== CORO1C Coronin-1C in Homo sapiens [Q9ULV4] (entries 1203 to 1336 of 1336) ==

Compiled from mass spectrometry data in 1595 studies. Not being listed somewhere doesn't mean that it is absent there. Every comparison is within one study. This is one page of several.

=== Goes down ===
• purified blood neutrophil granulocytes from humans | leukocyte adhesion deficiency vs healthy | 1.6× (n=3)
• large extracellular vesicles isolated from blood plasma of healthy adults | 7 days storage vs immediate processing, citrate tube | 7.3× (n=3)
• human bone marrow-derived mesenchymal stromal cells expanded in culture | adipogenic differentiation (14 days) vs undifferentiated | 2× (n=5)
• primary chronic lymphocytic leukemia B cells from peripheral blood of patients, cultured ex vivo | 48 h after BCR stimulation vs before stimulation | 1.5× (n=6)
• primary chronic lymphocytic leukemia B cells from peripheral blood of patients, cultured ex vivo | 96 h after BCR stimulation vs before stimulation | 1.6× (n=6)
• human CRL-1620 brain cancer cells | Plasmax vs EMEM culture medium | 1.8× (n=3)
• extracellular matrix purified from cultured human dermal fibroblasts with inducible shRNA, treated with sorbitol | doxycycline-induced anti-PRSS35 shRNA vs anti-PRSS35 shRNA without doxycycline (DMSO) | 2× (n=3)
• normal human dermal fibroblasts cultured in vitro | conversion into adipocyte-like cells vs non-converted fibroblasts | 1.6× (n=6)
• human neocortex-derived neuroepithelial stem cell cultures | 30 days of differentiation vs undifferentiated stem cells | 2.3× (n=3)
• human neocortex-derived neuroepithelial stem cell cultures | 60 days of differentiation vs undifferentiated stem cells | 2× (n=3)
• human neocortex-derived neuroepithelial stem cell cultures | 90 days of differentiation vs undifferentiated stem cells | 2× (n=3)
• human neocortex-derived neuroepithelial stem cell cultures | 120 days of differentiation vs undifferentiated stem cells | 2× (n=2)
• human HEK293T cells | cysteine-free medium vs complete medium (24 h) | 1.5× (n=4)
• hepatic progenitor cells (day 9 of differentiation) derived from human embryonic stem cells | HNF4A SUMO consensus motif mutant (K365R, D367A) vs wild type, at day 9 | 1.5× (n=4)
• polysomes isolated from human Huh7 cells | poliovirus (3 h) vs mock | 6.5× (n=3)
• polysomes isolated from human Huh7 cells | poliovirus (4 h) vs mock | 13× (n=3)
• human induced pluripotent stem cells 201B7 vs human dermal fibroblasts HDF1388 in culture | iPSC 201B7 vs parental dermal fibroblasts | 3.3× (n=3)
• human iPSC-derived cardiomyocytes | day 60 vs day 5 of maturation, wild type | 2.4× (n=3)
• human jejunal enteroids derived from adult stem cells | basal-out suspension culture vs Matrigel culture, both in differentiation medium for 6 days | 1.9× (n=4)
• human K029A melanoma cells | chronic BRAF-inhibitor resistant vs parental, both DMSO-treated | 2.9× (n=3)
• lysosomes isolated by Lyso-IP from human K562 CRISPRi cells (total lysosomal extract) | ATP6V1E1 knockdown vs non-targeting control | 2× (n=3)
• culture medium of human kidney PDGFRβ+ mesenchymal cells | TGF-β1 (48 h) vs untreated | 1.3× (n=3)
• immortalized human KM155C25 skeletal muscle satellite cells | differentiation day 3 (72 h) vs proliferating myoblasts (day -1) | 1.4× (n=3)
• immortalized human KM155C25 skeletal muscle satellite cells | differentiation day 4 (96 h) vs proliferating myoblasts (day -1) | 1.6× (n=3)
• fresh-frozen tumour tissue from patients with liver or bile duct cancers | hepatocellular carcinoma vs intrahepatic cholangiocarcinoma on normal liver | 1.7× (n=6)
• human LNCaP prostate cancer cells vs human RWPE-1 benign prostate epithelial cells | LNCaP prostate cancer cells vs benign RWPE-1 cells, both in MEM | 5.8× (n=3)
• human MCF-7 breast cancer cells FACS-sorted from 3D spheroids | co-culture with neural progenitor cells vs spheroids alone | 1.4× (n=4)
• human MCF7 breast cancer cells | long-term estrogen-deprived (LTED) cells in their own estrogen-free medium vs parental cells in normal medium | 1.8× (n=3)
• human MCF7 breast cancer cells | long-term estrogen deprivation vs parental regular medium | 2.1× (n=3)
• human MDA-MB-231 triple-negative breast cancer cells | cisplatin-resistant vs cisplatin-sensitive | 1.6× (n=3)
• human MDA-MB-231 triple-negative breast cancer cells | cisplatin-resistant vs cisplatin-sensitive | 1.8× (n=3)
• WHO grade I meningioma tumour tissue from patients | formalin-fixed paraffin-embedded vs fresh frozen preservation | 1.5× (n=8)
• primary human myotubes differentiated in culture from skeletal muscle myoblasts in serum-free medium | day 10 vs day 1 of differentiation, without IGF1 | 1.7× (n=4)
• primary human myotubes differentiated in culture from skeletal muscle myoblasts in serum-free medium | day 10 vs day 1 of differentiation, with IGF1 | 2.2× (n=4)
• cytosol of blood neutrophils from people | severe COVID-19 vs healthy | 4.4× (n=4)
• human ReNcell neural stem cells differentiated into neurons | day 18 vs day 0 of neuronal induction, 3D culture | 1.4× (n=2)
• human SH-SY5Y neuroblastoma cells | differentiated vs undifferentiated, wild type | 1.9× (n=3)
• human SH-SY5Y neuroblastoma cells | differentiation for 10 days vs undifferentiated, wild type | 2× (n=3)
• sonicate fluid from arthroplasty components removed at revision surgery from people | periprosthetic joint infection vs non-infectious arthroplasty failure | 1.7× (n=24)
• human U251 glioblastoma cells under continuous temozolomide treatment | temozolomide for 6 days vs untreated | 1.7× (n=5)
• human WaGa Merkel cell carcinoma cells | TA shRNA knockdown vs no knockdown, both with doxycycline for 9 days | 2.5× (n=3)

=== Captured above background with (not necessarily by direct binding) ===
• streptavidin pull-downs from human 16HBE bronchial epithelial cells | CAR-BirA BioID vs control construct | 6× (n=4)
• immunoprecipitates from human 59M ovarian cancer cells | anti-PP4C vs IgG, control shRNA | quantified only in ctrl PP4C IP (n=3)
• extracellular vesicles from primary human adipose-derived stem/stromal cells cultured in serum-free medium vs conditioned medium of primary human adipose-derived stem/stromal cells cultured in serum-free medium | extracellular vesicles vs conditioned medium | 3× (n=3)
• human cerebrospinal fluid peptides in the flow-through of mixed-mode anion exchange glycopeptide enrichment | nanoparticle set A enrichment vs no nanoparticles | 10× (n=2)
• human cerebrospinal fluid peptides in the flow-through of mixed-mode anion exchange glycopeptide enrichment | nanoparticle set B enrichment vs no nanoparticles | 3.7× (n=2)
• anti-FLAG pull-downs from human cultured cells | COX4-Flag pull-down vs COA7 knockout control | 4.5× (n=3)
• Sid-bait resin pull-downs from human cultured cells | Sid bait pull-down vs resin without bait, monensin-treated cells | 3.1× (n=3)
• streptavidin pull-downs from human cells expressing miniTurbo-OPTN-GFP | biotin labeling vs no biotin, both after bafilomycin A1 pretreatment | 8.6× (n=4)
• BioID streptavidin pull-downs of BirA*-GR from human Flp-In T-REx 293 cells vs streptavidin pull-downs of BirA* control from human Flp-In T-REx 293 cells | BirA*-GR pull-down vs BirA* alone, both vehicle-treated | 3.7× (n=2)
• biotinylated DNA pull-downs from nuclear extracts of human glioblastoma stem cells | IQGAP3 promoter region 1 DNA pull-down vs control pull-down | 13× (n=2)
• biotinylated DNA pull-downs from nuclear extracts of human glioblastoma stem cells | IQGAP3 promoter region 2 DNA pull-down vs control pull-down | 13× (n=2)
• anti-FLAG pull-downs from human HCT116 cells | FLAG-BGRL pull-down vs empty vector | 4.1× (n=6)
• anti-GFP pull-downs from human HCT116 cells | UTP4-GFP pull-down vs control | 6.8× (n=3)
• anti-GFP pull-downs from human HCT116 cells | RPS3A-GFP pull-down vs untagged control | 4.3× (n=3)
• streptavidin pull-downs of biotinylated proteins from human HEK293 cells expressing BioID2 fusions | nsp1-BioID2 pull-down vs BioID2-HA control pull-down | 9.4× (n=2)
• streptavidin pull-downs of biotinylated proteins from human Flp-In T-REx HEK293 cells | TurboID-SCAPER pull-down vs untagged cells, both with combretastatin A4 | 2.8× (n=2)
• human 293T cells expressing APEX2 alone or APEX2-tagged ER exit site components | APEX2-SEC12 vs APEX2 alone, in parental cells | 2.1× (n=4)
• human 293T cells expressing APEX2 alone or APEX2-tagged ER exit site components | APEX2-SEC13 vs APEX2 alone, in parental cells | 2.2× (n=4)
• human 293T cells expressing APEX2 alone or APEX2-tagged ER exit site components | APEX2-SEC23B vs APEX2 alone, in parental cells | 2.1× (n=4)
• human 293T cells expressing APEX2 alone or APEX2-tagged ER exit site components | APEX2-SEC24A vs APEX2 alone, in parental cells | 2.7× (n=4); this study has 5 more such comparisons
• immunoprecipitates from human HEK293T cells | anti-GFP vs anti-IgG pull-down, cells expressing GFP | quantified only in anti-GFP, GFP (n=3)
• immunoprecipitates from human HEK293T cells | anti-GFP vs anti-IgG pull-down, cells expressing mRFP-Q74 and GFP | quantified only in anti-GFP, Q74+GFP (n=3)
• immunoprecipitates from human HEK293T cells | anti-GFP vs anti-IgG pull-down, cells expressing mRFP-Q74 and GFP-SPP | quantified only in anti-GFP, Q74+SPP (n=3)
• anti-FLAG pull-downs from human HEK293T cells expressing dCas9 and a CXCR4-targeting gRNA | MCP-BEL1-VP16x2 pull-down vs unfused MCP pull-down | quantified only in BEL1-VP16x2 (n=4)
• anti-FLAG pull-downs from human HEK293T cells expressing dCas9 and a CXCR4-targeting gRNA | MCP-VP16x2-BEL1 pull-down vs unfused MCP pull-down | quantified only in VP16x2-BEL1 (n=4)
• anti-FLAG pull-downs from human HEK293T cells expressing dCas9 and a CXCR4-targeting gRNA | MCP-E1A-HSF1-MLLx3 pull-down vs unfused MCP pull-down | quantified only in E1A-HSF1-MLLx3 (n=4)
• anti-FLAG pull-downs from human HEK293T cells expressing dCas9 and a CXCR4-targeting gRNA | MCP-VIRF2-ICP4-11-MLLx3 pull-down vs unfused MCP pull-down | quantified only in VIRF2-ICP4-MLLx3 (n=4)
• anti-FLAG pull-downs from human HEK293T cells | NUDT5-3xFlag pull-down vs untagged control pull-down | 2× (n=3, technical repeats)
• anti-FLAG pull-downs from human HKE3 cells | FLAG-BGRL pull-down vs empty vector | 4.8× (n=8)
• GFP-Trap pull-downs from human dermal microvascular endothelial HMEC cells | Coronin 1B-GFP pull-down vs GFP alone | 130× (n=4)
• anti-AAK1 immunoprecipitates from human hTERT RPE1 cells | anti-AAK1 IP from wild-type vs AAK1 knockout cells | 11× (n=4)
• centrosome-bait immunoprecipitates from iPSC-derived human neurons (day 40) | CDK5RAP2 pull-down vs no-antibody control | quantified only in CDK5RAP2 (n=4)
• streptavidin pull-downs of biotin-labelled proteins from MALT1-knockout Jurkat cells reconstituted with UltraID constructs | UltraID-MALT1 wild type vs UltraID-P2A-MALT1 control | quantified only in UltraID-MALT1 wt (n=3)
• streptavidin pull-downs of biotinylated proteins from human MRC-5/hTERT lung fibroblasts expressing TurboID fusions | IFNAR2-TurboID vs Lyn11-GFP-TurboID, no IFN-α2 | 2.3× (n=3)
• streptavidin pull-downs of biotinylated proteins from human MRC-5/hTERT lung fibroblasts expressing TurboID fusions | IFNAR2-TurboID vs Lyn11-GFP-TurboID, both with IFN-α2 for 20 min | 2.2× (n=3)
• streptavidin pull-downs of biotinylated proteins from human MRC-5/hTERT lung fibroblasts expressing TurboID fusions | IFNAR2-TurboID vs Lyn11-GFP-TurboID, both with IFN-α2 for 60 min | 2.5× (n=3)
• streptavidin pull-downs from human NB4 promyelocytic leukemia cells differentiated with ATRA for 7 days | BirA-KINDLIN3 vs wild type, both with biotin | 3.1× (n=3)
• streptavidin pull-downs from human U87MG glioma cells | surface-biotinylated capture vs control capture, normoxia | 10× (n=3)
• streptavidin pull-downs from human U87MG glioma cells | surface-biotinylated capture vs control capture, hypoxia | 16× (n=3)
• streptavidin pull-downs from human U87MG glioma cells | endocytosed biotinylated capture vs control capture, normoxia | 2.6× (n=3)

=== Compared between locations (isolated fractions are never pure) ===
• Homo sapiens | embryonal carcinoma cells vs foreskin fibroblasts | 2.2× lower (n=3)
• Homo sapiens A549 cells | late vs early endosomes, infected without amphotericin B | 2× lower (n=3)
• Homo sapiens | primary adipocytes vs stromal vascular fraction | 2.6× lower (n=7)
• extracellular vesicles isolated by density gradient from postmortem brain tissue of individuals with Alzheimer's disease | density fraction 8 vs fraction 1 | 2.6× lower (n=5)
• archival FFPE triple-negative breast cancer tissue, laser-microdissected cellular neighborhoods | immune-enriched vs tumor-enriched cellular neighborhood | 4.7× higher (n=4)
• Homo sapiens culture medium | CAF secretome vs colorectal cancer cell secretome | 1.4× higher (n=9)
• Homo sapiens | cancer-associated fibroblasts vs cancer cell lines | 2.8× higher (n=3)
• Homo sapiens CD4+ T cells | nucleus vs cytosol, resting cells | 4.1× higher (n=3)
• cortical brain tissue of healthy adult humans | isolated cerebral vessels vs bulk cortical tissue | 1.9× lower (n=4)
• microdissected layers of human developing neocortex | cortical plate vs ventricular zone | 2× higher (n=4, technical repeats)
• Homo sapiens cultured cells | nucleus vs cytoplasm in mock-infected cells | 6.3× higher (n=4)
• conditioned medium of human DiFi colorectal cancer cells | exomeres vs extracellular vesicle pellet, 2D culture | 2× higher (n=3)
• conditioned medium of human DiFi colorectal cancer cells | supermeres vs extracellular vesicle pellet, 2D culture | 2.7× higher (n=3)
• Homo sapiens | embryonic stem cells vs foreskin fibroblasts | 3.1× lower (n=3)
• laser-capture microdissected formalin-fixed lung tissue from humans | fibroblastic foci vs IPF alveoli | 3.3× higher (n=12)
• Homo sapiens | fibroblasts vs iPSCs | 4.8× higher (n=3)
• Homo sapiens | foreskin fibroblasts vs H9 embryonic stem cells | 3.5× higher (n=3)
• Homo sapiens | foreskin fibroblasts vs HS980 embryonic stem cells | 3.2× higher (n=3)
• Homo sapiens foreskin fibroblasts | nuclear vs cytoplasmic fraction, mock-infected | 9.8× higher (n=3)
• Homo sapiens | tumor cell regions vs cancer-associated fibroblast regions | 5.2× lower (n=3)
• Homo sapiens HEK293F cells | nuclear fraction vs cytoplasmic fraction | 1.8× higher (n=4)
• human HEK293T cells expressing cleavable epitope-tagged REEP5 | microsomes vs cell lysate | 1.4× lower (n=3)
• human HEK293T cells expressing cleavable epitope-tagged SEC61b | microsomes vs cell lysate | 1.5× lower (n=3)
• Homo sapiens | hepatic stellate cells vs hepatocytes | 8.7× higher (n=3)
• Homo sapiens | HT-29 cells vs iPSCs | 1.5× higher (n=3)
• Homo sapiens | Huh-7 Lunet hepatoma cells vs HEK293 cells | 2.1× higher (n=4)
• Homo sapiens | HUVECs vs iPSCs | 3.2× higher (n=3)
• Homo sapiens iPSC-derived cortical neurons | neurites vs somata, wild-type ZNF804A | 1.7× higher (n=5)
• Homo sapiens | KURAMOCHI vs OVSAHO cells | 1.9× higher (n=6)
• Homo sapiens | KURAMOCHI vs CAOV3 cells | 1.6× higher (n=6)
• Homo sapiens | liver sinusoidal endothelial cells vs hepatocytes | 2.9× higher (n=3)
• Homo sapiens | low-density vs normal-density neutrophils, both from G-CSF-treated donors | 2.1× lower (n=6)
• Homo sapiens | MCF-7 vs HEK293 cells | 2.2× lower (n=3)
• extracellular vesicles from human MDA-MB-231 breast cancer cells | MoVes vs small EVs | 1.8× higher (n=3)
• Homo sapiens | monocytes vs CD8+ T cells | 35× higher (n=4)
• serum-free conditioned medium of human MRC5 lung fibroblasts | extracellular vesicle fraction vs soluble factor fraction | 5.2× lower (n=5)
• human neural stem cells | nucleus vs whole cell input | 2.1× higher (n=4)
• Homo sapiens | hSYN1::dTomato+ neurons vs SOX2::EGFP+ progenitors at day 40 | 2× higher (n=3)
• Homo sapiens | PC3 vs 22RV1 cells, both vehicle controls in full medium | 4.7× higher (n=2)
• Homo sapiens | RKO cells vs iPSCs | 2.8× higher (n=3)
• Homo sapiens cell surface | RS4;11 B-ALL cells vs EBV B lymphoblastoid cells | quantified only in EBV B cells (n=3)
• Homo sapiens | SCC-25 cells vs HSC-6 cells | 1.6× higher (n=3)
• Homo sapiens | tumor cell compartment vs stroma compartment, primary tumor | 9.8× lower (n=12)
• human SW480 colorectal cancer cells | small extracellular vesicles vs cell lysate | 3.6× higher (n=3)
• human SW480 colorectal cancer cells | large extracellular vesicles vs cell lysate | 4.1× higher (n=3)
• human SW480 colorectal cancer cells | small membrane-bound remnants vs cell lysate | 2.5× higher (n=3)
• human SW620 colorectal cancer cells | small extracellular vesicles vs cell lysate | 7.8× higher (n=3)
• human SW620 colorectal cancer cells | large extracellular vesicles vs cell lysate | 9.1× higher (n=3)
• human SW620 colorectal cancer cells | small membrane-bound remnants vs cell lysate | 3.9× higher (n=3)
• Homo sapiens trophectoderm stem cells | extracellular vesicles vs whole cell lysate | 3.5× higher (n=6)

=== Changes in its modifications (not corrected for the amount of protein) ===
• K413 acetylation (Q9ULV4): human HAP1 cells | HDAC3 knockout with catalytically inactive HDAC3 vs wild type | 1.4× higher (n=3)
• K418 acetylation (Q9ULV4): human HAP1 cells | HDAC3 knockout with catalytically inactive HDAC3 vs wild type | 1.8× higher (n=3)
• Y301 phosphotyrosine (Q9ULV4): orthotopic xenograft tumours of human HPAF-II pancreatic cancer cells in NSG mice | ETC-159 (56 h) vs vehicle | quantified only in vehicle (n=5)